# Urah (5-hydroxyisourate hydrolase) in Rattus norvegicus

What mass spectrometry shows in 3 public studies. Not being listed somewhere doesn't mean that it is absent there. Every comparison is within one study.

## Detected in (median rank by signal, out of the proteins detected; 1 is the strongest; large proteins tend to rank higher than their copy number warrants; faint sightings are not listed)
blood; no. 400 of 1400 (1 study)

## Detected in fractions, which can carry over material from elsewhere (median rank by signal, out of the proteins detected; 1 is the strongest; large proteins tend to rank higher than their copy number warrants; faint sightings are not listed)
liver, microsomes; no. 890 of 5400 (1 study)

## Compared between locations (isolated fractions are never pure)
Rattus norvegicus | brain vs liver | quantified only in liver (n=3)
Rattus norvegicus | kidney vs liver | quantified only in liver (n=3)
Rattus norvegicus | testis vs liver | quantified only in liver (n=3)